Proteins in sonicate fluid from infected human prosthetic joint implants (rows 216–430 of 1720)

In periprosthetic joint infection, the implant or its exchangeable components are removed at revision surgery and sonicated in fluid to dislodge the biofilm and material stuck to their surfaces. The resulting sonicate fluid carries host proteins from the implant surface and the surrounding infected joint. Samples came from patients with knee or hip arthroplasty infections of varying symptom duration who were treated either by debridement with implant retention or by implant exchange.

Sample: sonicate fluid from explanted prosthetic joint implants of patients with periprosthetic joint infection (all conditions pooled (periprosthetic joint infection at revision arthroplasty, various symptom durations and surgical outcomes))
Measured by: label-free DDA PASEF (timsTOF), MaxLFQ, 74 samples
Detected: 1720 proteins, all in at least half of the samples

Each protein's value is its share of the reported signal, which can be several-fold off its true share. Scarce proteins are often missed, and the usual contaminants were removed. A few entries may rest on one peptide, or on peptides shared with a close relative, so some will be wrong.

rank	gene name	protein id	protein	amount (%)	found in
216	C1R	P00736	Complement C1r subcomponent	0.05	74/74
217	S100A6	P06703	Protein S100-A6	0.05	73/74
218	PDIA3	P30101	Protein disulfide-isomerase A3	0.049	74/74
219	SERPINF1	P36955	Pigment epithelium-derived factor	0.049	74/74
220	APOA4	P06727	Apolipoprotein A-IV	0.048	74/74
221	GDI2	P50395	Rab GDP dissociation inhibitor beta	0.048	74/74
222	GSTO1	P78417	Glutathione S-transferase omega-1	0.047	74/74
223	IGKV1-5	P01602	Immunoglobulin kappa variable 1-5	0.047	66/74
224	IGKV1-8	A0A0C4DH67	Immunoglobulin kappa variable 1-8	0.047	64/74
225	HMGB1	P09429	High mobility group protein B1	0.047	74/74
226	H2AC6	Q93077	Histone H2A type 1-C	0.047	70/74
227	MMP9	P14780	Matrix metalloproteinase-9	0.047	74/74
228	JCHAIN	P01591	Immunoglobulin J chain	0.046	73/74
229	HNRNPU	Q00839	Heterogeneous nuclear ribonucleoprotein U	0.046	74/74
230	IGHV1-69	P01742	Immunoglobulin heavy variable 1-69	0.045	60/74
231	CAPG	P40121	Macrophage-capping protein	0.045	74/74
232	RAB10	P61026	Ras-related protein Rab-10	0.045	74/74
233	ITGAM	P11215	Integrin alpha-M	0.045	74/74
234	HNRNPA1	P09651	Heterogeneous nuclear ribonucleoprotein A1	0.045	74/74
235	C4A	P0C0L4	Complement C4-A	0.045	68/74
236	S100A11	P31949	Protein S100-A11	0.045	74/74
237	APOC1	P02654	Apolipoprotein C-I	0.044	74/74
238	UBA1	P22314	Ubiquitin-like modifier-activating enzyme 1	0.044	74/74
239	ATP5F1B	P06576	ATP synthase F(1) complex subunit beta, mitochondrial	0.044	74/74
240	APOC3	P02656	Apolipoprotein C-III	0.044	69/74
241	RPS16	P62249	Small ribosomal subunit protein uS9	0.044	74/74
242	PADI4	Q9UM07	Protein-arginine deiminase type-4	0.044	74/74
243	CPB2	Q96IY4	Carboxypeptidase B2	0.044	74/74
244	TLN1	Q9Y490	Talin-1	0.044	74/74
245	FBLN1	P23142	Fibulin-1	0.044	74/74
246	IGKV1-39	P01597	Immunoglobulin kappa variable 1-39	0.044	59/74
247	COL6A1	P12109	Collagen alpha-1(VI) chain	0.043	74/74
248	CPNE3	O75131	Copine-3	0.043	74/74
249	PTPN6	P29350	Tyrosine-protein phosphatase non-receptor type 6	0.043	74/74
250	IGLV1-47	P01700	Immunoglobulin lambda variable 1-47	0.043	72/74
251	ALDOC	P09972	Fructose-bisphosphate aldolase C	0.043	70/74
252	NAMPT	P43490	Nicotinamide phosphoribosyltransferase	0.043	74/74
253	RAB7A	P51149	Ras-related protein Rab-7a	0.043	74/74
254	TUBB3	Q13509	Tubulin beta-3 chain	0.043	72/74
255	CYBA	P13498	Cytochrome b-245 light chain	0.042	74/74
256	ARPC4	P59998	Actin-related protein 2/3 complex subunit 4	0.042	74/74
257	HMGB2	P26583	High mobility group protein B2	0.042	74/74
258	TALDO1	P37837	Transaldolase	0.042	74/74
259	HK3	P52790	Hexokinase-3	0.042	74/74
260	IGLV1-51	P01701	Immunoglobulin lambda variable 1-51	0.042	68/74
261	F9	P00740	Coagulation factor IX	0.042	74/74
262	APOA2	P02652	Apolipoprotein A-II	0.042	74/74
263	EEF2	P13639	Elongation factor 2	0.041	74/74
264	NCF2	P19878	Neutrophil cytosol factor 2	0.041	74/74
265	CYBB	P04839	NADPH oxidase 2	0.041	74/74
266	NME2	P22392	Nucleoside diphosphate kinase B	0.041	74/74
267	B2M	P61769	Beta-2-microglobulin	0.04	74/74
268	TUBB4B	P68371	Tubulin beta-4B chain	0.04	74/74
269	HNRNPH1	P31943	Heterogeneous nuclear ribonucleoprotein H	0.04	74/74
270	CAPZA1	P52907	F-actin-capping protein subunit alpha-1	0.04	74/74
271	RAB11B	Q15907	Ras-related protein Rab-11B	0.04	74/74
272	PRG4	Q92954	Proteoglycan 4	0.04	72/74
273	PROS1	P07225	Vitamin K-dependent protein S	0.039	74/74
274	TXN	P10599	Thioredoxin	0.039	74/74
275	LMNA	P02545	Prelamin-A/C	0.039	74/74
276	AZGP1	P25311	Zinc-alpha-2-glycoprotein	0.038	74/74
277	LBP	P18428	Lipopolysaccharide-binding protein	0.038	74/74
278	APOD	P05090	Apolipoprotein D	0.038	74/74
279	H2AC21	Q8IUE6	Histone H2A type 2-B	0.038	69/74
280	CTSB	P07858	Cathepsin B	0.038	74/74
281	IGHV1-18	A0A0C4DH31	Immunoglobulin heavy variable 1-18	0.037	72/74
282	PCBP1	Q15365	Poly(rC)-binding protein 1	0.037	74/74
283	HNRNPD	Q14103	Heterogeneous nuclear ribonucleoprotein D0	0.037	74/74
284	HNRNPC	P07910	Heterogeneous nuclear ribonucleoproteins C1/C2	0.037	74/74
285	APMAP	Q9HDC9	Adipocyte plasma membrane-associated protein	0.037	74/74
286	ACTR2	P61160	Actin-related protein 2	0.037	74/74
287	CLTC	Q00610	Clathrin heavy chain 1	0.037	74/74
288	RHCE	P18577	Blood group Rh(CE) polypeptide	0.037	64/74
289	TGFBI	Q15582	Transforming growth factor-beta-induced protein ig-h3	0.037	74/74
290	SOD2	P04179	Superoxide dismutase [Mn], mitochondrial	0.036	74/74
291	VCP	P55072	Transitional endoplasmic reticulum ATPase	0.036	74/74
292	CTSZ	Q9UBR2	Cathepsin Z	0.036	69/74
293	EIF4A1	P60842	Eukaryotic initiation factor 4A-I	0.036	74/74
294	MYO1F	O00160	Unconventional myosin-If	0.036	74/74
295	HNRNPK	P61978	Heterogeneous nuclear ribonucleoprotein K	0.036	74/74
296	PCOLCE	Q15113	Procollagen C-endopeptidase enhancer 1	0.036	74/74
297	SLC25A5	P05141	ADP/ATP translocase 2	0.036	74/74
298	TSPO	P30536	Translocator protein	0.036	69/74
299	RAB27A	P51159	Ras-related protein Rab-27A	0.035	74/74
300	COL3A1	P02461	Collagen alpha-1(III) chain	0.035	70/74
301	ARPC5	O15511	Actin-related protein 2/3 complex subunit 5	0.035	72/74
302	HNRNPA2B1	P22626	Heterogeneous nuclear ribonucleoproteins A2/B1	0.035	74/74
303	RPS15A	P62244	Small ribosomal subunit protein uS8	0.035	74/74
304	CDA	P32320	Cytidine deaminase	0.035	72/74
305	PDXK	O00764	Pyridoxal kinase	0.034	73/74
306	ERP29	P30040	Endoplasmic reticulum resident protein 29	0.034	74/74
307	SLC25A3	Q00325	Solute carrier family 25 member 3	0.034	74/74
308	LBR	Q14739	Delta(14)-sterol reductase LBR	0.034	72/74
309	IFI16	Q16666	Gamma-interferon-inducible protein 16	0.034	69/74
310	RPS4X	P62701	Small ribosomal subunit protein eS4, X isoform	0.034	74/74
311	ACTR3	P61158	Actin-related protein 3	0.034	74/74
312	PHB2	Q99623	Prohibitin-2	0.034	73/74
313	GNB2	P62879	Guanine nucleotide-binding protein G(I)/G(S)/G(T) subunit beta-2	0.034	74/74
314	TIMP1	P01033	Metalloproteinase inhibitor 1	0.034	64/74
315	SAA2	P0DJI9	Serum amyloid A-2 protein	0.034	67/74
316	NPM1	P06748	Nucleophosmin	0.034	74/74
317	NAGK	Q9UJ70	N-acetyl-D-glucosamine kinase	0.033	74/74
318	TPM3	P06753	Tropomyosin alpha-3 chain	0.033	74/74
319	TPP2	P29144	Tripeptidyl-peptidase 2	0.033	66/74
320	RPS9	P46781	Small ribosomal subunit protein uS4	0.033	74/74
321	DCN	P07585	Decorin	0.033	74/74
322	CAPZB	P47756	F-actin-capping protein subunit beta	0.033	74/74
323	PPP1CA	P62136	Serine/threonine-protein phosphatase PP1-alpha catalytic subunit	0.033	74/74
324	LTA4H	P09960	Leukotriene A-4 hydrolase	0.033	74/74
325	F13A1	P00488	Coagulation factor XIII A chain	0.033	74/74
326	ANXA11	P50995	Annexin A11	0.033	74/74
327	ARPC2	O15144	Actin-related protein 2/3 complex subunit 2	0.033	74/74
328	HCK	P08631	Tyrosine-protein kinase HCK	0.033	74/74
329	RAB1B	Q9H0U4	Ras-related protein Rab-1B	0.032	73/74
330	IGHV5-51	A0A0C4DH38	Immunoglobulin heavy variable 5-51	0.032	73/74
331	PSMC2	P35998	26S proteasome regulatory subunit 7	0.032	74/74
332	IQGAP1	P46940	Ras GTPase-activating-like protein IQGAP1	0.032	74/74
333	RTN3	O95197	Reticulon-3	0.032	74/74
334	EEF1G	P26641	Elongation factor 1-gamma	0.032	74/74
335	PFKL	P17858	ATP-dependent 6-phosphofructokinase, liver type	0.032	74/74
336	PGLYRP1	O75594	Peptidoglycan recognition protein 1	0.032	68/74
337	H1-0	P07305	Histone H1.0	0.032	71/74
338	SELENBP1	Q13228	Methanethiol oxidase	0.031	73/74
339	RNH1	P13489	Ribonuclease inhibitor	0.031	74/74
340	PTMA	P06454	Prothymosin alpha	0.031	69/74
341	CLC	Q05315	Galectin-10	0.031	63/74
342	CFHR1	Q03591	Complement factor H-related protein 1	0.031	71/74
343	ATP6V1B2	P21281	V-type proton ATPase subunit B, brain isoform	0.031	73/74
344	BLVRA	P53004	Biliverdin reductase A	0.031	74/74
345	PGM1	P36871	Phosphoglucomutase-1	0.031	74/74
346	MYL12B	O14950	Myosin regulatory light chain 12B	0.031	74/74
347	AGT	P01019	Angiotensinogen	0.031	74/74
348	TUBB2A	Q13885	Tubulin beta-2A chain	0.03	61/74
349	HSPB1	P04792	Heat shock protein beta-1	0.03	71/74
350	ALOX5AP	P20292	Arachidonate 5-lipoxygenase-activating protein	0.03	69/74
351	APOL1	O14791	Apolipoprotein L1	0.03	74/74
352	YWHAH	Q04917	14-3-3 protein eta	0.03	74/74
353	GPX1	P07203	Glutathione peroxidase 1	0.03	74/74
354	HLA-A	P04439	HLA class I histocompatibility antigen, A alpha chain	0.03	74/74
355	VAT1	Q99536	Synaptic vesicle membrane protein VAT-1 homolog	0.029	74/74
356	PGLYRP2	Q96PD5	N-acetylmuramoyl-L-alanine amidase	0.029	74/74
357	PSMA7	O14818	Proteasome subunit alpha type-7	0.029	73/74
358	ATP6V1A	P38606	V-type proton ATPase catalytic subunit A	0.029	74/74
359	PRKAR1A	P10644	cAMP-dependent protein kinase type I-alpha regulatory subunit	0.029	73/74
360	RAB5C	P51148	Ras-related protein Rab-5C	0.029	74/74
361	YWHAE	P62258	14-3-3 protein epsilon	0.029	74/74
362	RNASE2	P10153	Non-secretory ribonuclease	0.029	74/74
363	IGKV2D-24	A0A075B6R9	Probable non-functional immunoglobulin kappa variable 2D-24	0.029	74/74
364	IGHV3-49	A0A0A0MS15	Immunoglobulin heavy variable 3-49	0.029	69/74
365	ARPC3	O15145	Actin-related protein 2/3 complex subunit 3	0.029	73/74
366	CD47	Q08722	Leukocyte surface antigen CD47	0.028	66/74
367	YWHAQ	P27348	14-3-3 protein theta	0.028	74/74
368	RPS8	P62241	Small ribosomal subunit protein eS8	0.028	74/74
369	AFM	P43652	Afamin	0.028	74/74
370	ACTBL2	Q562R1	Beta-actin-like protein 2	0.028	69/74
371	AQP1	P29972	Aquaporin-1	0.027	60/74
372	MYADM	Q96S97	Myeloid-associated differentiation marker	0.027	72/74
373	PSMA1	P25786	Proteasome subunit alpha type-1	0.027	70/74
374	HNRNPF	P52597	Heterogeneous nuclear ribonucleoprotein F	0.027	71/74
375	CD14	P08571	Monocyte differentiation antigen CD14	0.027	74/74
376	PYGL	P06737	Glycogen phosphorylase, liver form	0.027	74/74
377	COL6A2	P12110	Collagen alpha-2(VI) chain	0.027	71/74
378	ANXA4	P09525	Annexin A4	0.027	74/74
379	VASP	P50552	Vasodilator-stimulated phosphoprotein	0.027	74/74
380	TGM2	P21980	Protein-glutamine gamma-glutamyltransferase 2	0.027	74/74
381	PLTP	P55058	Phospholipid transfer protein	0.027	74/74
382	BGN	P21810	Biglycan	0.026	72/74
383	HADHA	P40939	Trifunctional enzyme subunit alpha, mitochondrial	0.026	74/74
384	GANAB	Q14697	Neutral alpha-glucosidase AB	0.026	74/74
385	RPS18	P62269	Small ribosomal subunit protein uS13	0.026	74/74
386	OLFM4	Q6UX06	Olfactomedin-4	0.026	67/74
387	SNRPB	P14678	Small nuclear ribonucleoprotein-associated proteins B and B'	0.026	73/74
388	DPYSL2	Q16555	Dihydropyrimidinase-related protein 2	0.026	74/74
389	S100A10	P60903	Protein S100-A10	0.026	74/74
390	CYB5R3	P00387	NADH-cytochrome b5 reductase 3	0.026	74/74
391	MMP8	P22894	Neutrophil collagenase	0.025	73/74
392	ACP1	P24666	Low molecular weight phosphotyrosine protein phosphatase	0.025	72/74
393	S100P	P25815	Protein S100-P	0.025	69/74
394	HNRNPA3	P51991	Heterogeneous nuclear ribonucleoprotein A3	0.025	74/74
395	TMSB4X	P62328	Thymosin beta-4	0.025	69/74
396	SH3BGRL3	Q9H299	SH3 domain-binding glutamic acid-rich-like protein 3	0.025	72/74
397	VDAC1	P21796	Non-selective voltage-gated ion channel VDAC1	0.025	74/74
398	YWHAG	P61981	14-3-3 protein gamma	0.025	74/74
399	FABP4	P15090	Fatty acid-binding protein, adipocyte	0.025	59/74
400	EHD1	Q9H4M9	EH domain-containing protein 1	0.024	74/74
401	NNMT	P40261	Nicotinamide N-methyltransferase	0.024	68/74
402	RPL11	P62913	Large ribosomal subunit protein uL5	0.024	74/74
403	PAFAH1B2	P68402	Platelet-activating factor acetylhydrolase IB subunit alpha2	0.024	73/74
404	RPL7A	P62424	Large ribosomal subunit protein eL8	0.024	74/74
405	IGKV3D-15	A0A087WSY6	Immunoglobulin kappa variable 3D-15	0.024	72/74
406	RAB2A	P61019	Ras-related protein Rab-2A	0.024	73/74
407	IDH2	P48735	Isocitrate dehydrogenase [NADP], mitochondrial	0.024	74/74
408	AK1	P00568	Adenylate kinase isoenzyme 1	0.024	72/74
409	OSTF1	Q92882	Osteoclast-stimulating factor 1	0.024	73/74
410	PLEC	Q15149	Plectin	0.024	74/74
411	HABP2	Q14520	Factor VII-activating protease	0.024	73/74
412	IGHA2	P01877	Immunoglobulin heavy constant alpha 2	0.024	63/74
413	SQOR	Q9Y6N5	Sulfide:quinone oxidoreductase, mitochondrial	0.024	74/74
414	ADD1	P35611	Alpha-adducin	0.024	74/74
415	ACSL1	P33121	Long-chain-fatty-acid--CoA ligase 1	0.024	74/74
416	NONO	Q15233	Non-POU domain-containing octamer-binding protein	0.023	74/74
417	HSPE1	P61604	10 kDa heat shock protein, mitochondrial	0.023	70/74
418	LUC7L2	Q9Y383	Putative RNA-binding protein Luc7-like 2	0.023	56/74
419	RBP4	P02753	Retinol-binding protein 4	0.023	67/74
420	CD44	P16070	CD44 antigen	0.023	74/74
421	PLEK	P08567	Pleckstrin	0.023	74/74
422	MDH2	P40926	Malate dehydrogenase, mitochondrial	0.023	74/74
423	RAB21	Q9UL25	Ras-related protein Rab-21	0.023	74/74
424	ALOX5	P09917	Polyunsaturated fatty acid 5-lipoxygenase	0.023	73/74
425	RPL12	P30050	Large ribosomal subunit protein uL11	0.023	73/74
426	TNC	P24821	Tenascin	0.023	74/74
427	HNRNPR	O43390	Heterogeneous nuclear ribonucleoprotein R	0.023	73/74
428	BASP1	P80723	Brain acid soluble protein 1	0.023	74/74
429	COPG1	Q9Y678	Coatomer subunit gamma-1	0.023	73/74
430	FMNL1	O95466	Formin-like protein 1	0.023	73/74